## Polar metabolites of the whole brain in young adult female C57BL/6 mice

Whole brains from 3-month-old female C57BL/6NCrl mice were snap frozen, extracted with methanol and water, and analysed by targeted negative-mode LC-MS/MS covering a library of small polar metabolites. The material belongs to an atlas of metabolic aging across twelve mouse organs. Negative-mode detection suits organic acids, nucleotides and sugar phosphates better than amines such as GABA.

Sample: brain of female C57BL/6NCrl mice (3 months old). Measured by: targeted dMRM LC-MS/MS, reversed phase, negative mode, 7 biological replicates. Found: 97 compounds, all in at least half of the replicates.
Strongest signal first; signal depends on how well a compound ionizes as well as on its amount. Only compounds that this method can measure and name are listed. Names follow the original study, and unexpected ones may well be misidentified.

* N-Acetylaspartic acid
* Malic acid
* Glutathione
* Glycerol 3-phosphate
* Glutamic acid
* Succinic acid
* AMP or dGMP
* N-Acetylaspartylglutamic acid
* Aspartic acid
* Taurine
* Citramalic acid or 2-Hydroxyglutaric acid
* UDP-glucose or UDP-galactose
* Citric acid or Isocitric acid
* NAD+
* UMP
* Glutathione disulfide
* Creatine
* Lactic acid
* UDP-N-acetylglucosamine
* Phosphoethanolamine
* myo-Inositol
* IMP
* Uridine
* Pantothenic acid
* N-Acetylglutamic acid
* Homocitric acid
* dGTP or ATP
* Glutamine
* Glucose 1-phosphate or Glucose 6-phosphate or Fructose 6-phosphate
* CMP
* Phenylalanine
* dGDP or ADP
* dTDP
* 3-Hydroxybutyric acid
* Adenylosuccinic acid
* Tryptophan
* Hypoxanthine
* Aconitic acid
* Sedoheptulose 7-phosphate
* cAMP
* Xanthine
* Tyrosine
* Ribose 5-phosphate or Xylulose 5-phosphate or Arabinose 5-phosphate
* Malonic acid
* Glyceric acid
* N-Acetylneuraminic acid
* 2-Aminoadipic acid
* Methionine
* Serine
* gamma-Glutamylcysteine
* Uracil
* Coenzyme A
* N-Acetylglucosamine 6-phosphate or N-Acetylglucosamine 1-phosphate
* Adipic acid or Methylglutaric acid or 2,2-Dimethylsuccinic acid
* NADH
* Fructose 1,6-bisphosphate
* Dihydroxyacetone phosphate
* Pyruvic acid
* ITP
* Threonine
* 3-Methylpyruvic acid
* Itaconic acid
* IDP
* Adenine
* Sphinganine
* 5'-Methylthioadenosine
* Taurocholic acid
* Carbamoylaspartic acid
* UDP
* GDP
* Xanthosine
* Salicylic acid
* S-Adenosylhomocysteine
* Pyridoxal 5'-phosphate
* GTP
* Histidine
* NADP+
* Maleic acid
* Carnitine
* Creatinine
* Asparagine
* FAD
* Pyridoxal
* GABA
* 2-Oxovaleric acid
* Arginine
* 5-Hydroxyindoleacetic acid
* dCMP
* Thiamine
* Argininosuccinic acid
* Deoxyuridine
* Cystathionine
* Leucine or Isoleucine
* Kynurenine
* Proline
* NADPH
* 4-Aminobenzoic acid

N-acetylaspartic acid, a metabolite made mainly by neurons, dominates the signal, and its dipeptide derivative N-acetylaspartylglutamate is also prominent. Glutamate, aspartate, glutathione and TCA-cycle acids such as malate and succinate make up much of the remaining top of the list.